== Nsg1 (Neuronal vesicle trafficking-associated protein 1), Mus musculus ==

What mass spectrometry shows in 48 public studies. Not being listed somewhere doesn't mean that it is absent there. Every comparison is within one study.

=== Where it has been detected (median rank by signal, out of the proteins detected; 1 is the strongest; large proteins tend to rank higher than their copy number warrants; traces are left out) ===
  cerebrospinal fluid; no. 280 of 2100 (4 studies, 150 to 1900)
  Purkinje cells; no. 600 of 2600 (1 study)
  cultured hippocampal neurons; no. 1000 of 4400 (1 study)
  forearm bone; no. 2100 of 6400 (1 study)
  primary neurons; no. 2800 of 9200 (1 study)
  cortical neurons (Mus musculus with West Nile virus); no. 2100 of 4800 (1 study)
  cerebellum; no. 2500 of 6700 (4 studies, 1600 to 3400)
  cortical neurons; no. 2300 of 5800 (6 studies, 1200 to 2600)
  embryonic cerebral cortex; no. 3200 of 6200 (2 studies, 3000 to 3400)
  striatum; no. 3500 of 6700 (2 studies, 2600 to 4400)
  hippocampal neurons; no. 4000 of 8000 (1 study)
  hippocampus; no. 4300 of 7200 (4 studies, 3600 to 5300)
  thalamus; no. 4800 of 8800 (1 study)
  brain; no. 4500 of 7600 (10 studies, middle half 3700 to 4700)
  cortex; no. 4600 of 6700 (1 study)
  cerebral cortex; no. 4600 of 6800 (3 studies, 4200 to 4900)
  liver; no. 7000 of 11000 (1 study)

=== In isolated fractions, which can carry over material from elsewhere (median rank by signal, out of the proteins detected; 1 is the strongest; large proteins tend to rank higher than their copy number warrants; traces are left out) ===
  cortical neuron soma, soma; no. 1300 of 5800 (1 study)

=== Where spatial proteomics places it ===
  endoplasmic reticulum; cortical neurons

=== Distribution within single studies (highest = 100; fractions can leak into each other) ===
  cerebellum 100, hippocampus 47, cerebral cortex 38
  brain 100, liver 18, kidney 14

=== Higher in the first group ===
  polysome fraction from neocortex of CD-1 mice | E17 vs E15.5 | 1.8× (n=3)

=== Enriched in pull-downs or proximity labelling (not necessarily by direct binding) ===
  anti-HA pull-downs from homozygous VPS35 D620N knock-in mouse embryonic fibroblasts | LysoTag lysosome IP vs mock IP | quantified only in DMSO lysosome IP (n=6)
  anti-HA lysosome immunoprecipitates from mouse Neuro-2a neuroblastoma cells | TMEM192-3xHA anti-HA LysoIP vs untagged background, cells expressing human APOE3 | 14× (n=3)
  anti-HA lysosome immunoprecipitates from mouse Neuro-2a neuroblastoma cells | TMEM192-3xHA anti-HA LysoIP vs untagged background, cells expressing human APOE4 | 1100× (n=3)

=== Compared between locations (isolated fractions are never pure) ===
  Mus musculus synaptic membranes | cerebellum vs hippocampus, males | 4× higher (n=4)
  Mus musculus | kidney vs brain | 7.5× lower (n=2)
  Mus musculus | liver vs brain | 5.6× lower (n=2)

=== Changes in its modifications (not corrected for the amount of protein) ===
  S166 phosphorylation (Q62092): hippocampus of adult male C57BL/6N mice | pilocarpine-induced status epilepticus vs mock treatment, both 24 h after, diazepam given to both | 1.5× lower (n=4)
  S169 phosphorylation (Q62092): ULK1/ULK2 double knockout mouse embryonic fibroblasts | HBSS starvation (1 h) vs fed DMEM, in ULK1-re-expressing cells | 2.3× lower (n=5)
  S169 phosphorylation (Q62092): ULK1/ULK2 double knockout mouse embryonic fibroblasts | human ULK1 re-expression vs vector control, both starved in HBSS | 2.8× lower (n=5)